Rattus norvegicus Ptpn13 – Tyrosine-protein phosphatase non-receptor type 13

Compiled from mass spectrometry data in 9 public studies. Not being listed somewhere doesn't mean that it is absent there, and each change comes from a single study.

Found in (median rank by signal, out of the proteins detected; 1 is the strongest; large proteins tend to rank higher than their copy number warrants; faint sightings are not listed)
heart primordium: rank 1300 of 7200 (1 study)
astrocytes: rank 1600 of 3700 (1 study)
primitive heart tube: rank 2300 of 7100 (1 study)
Sertoli cells: rank 2400 of 4400 (1 study)
kidney: rank 3700 of 7600 (2 studies, 3300 to 4100)
INS-1E cells: rank 4600 of 10000 (1 study)
glomerulus: rank 3700 of 6200 (1 study)
kidney tubules: rank 4000 of 5900 (1 study)
cardiomyocytes: rank 3800 of 5500 (1 study)

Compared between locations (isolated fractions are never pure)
cytoplasm vs total lysate [Rattus norvegicus INS-1E cells]: 1.5x lower (n=3)

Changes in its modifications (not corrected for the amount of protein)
S1018 and/or S1021 phosphorylation (G3V9S3): DNP vs untreated [differentiated rat L6 myotubes]: 2.2x higher (n=4)